## LOC100781137, Aldo_ket_red domain-containing protein, Glycine max

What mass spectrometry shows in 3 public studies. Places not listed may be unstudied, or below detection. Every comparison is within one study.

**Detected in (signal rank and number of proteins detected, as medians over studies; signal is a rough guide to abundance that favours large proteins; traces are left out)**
- root [rank 880 of 5500 (1 study)]
- radicle [rank 1500 of 3100 (1 study)]
- alternative protein food [rank 2900 of 4300 (1 study)]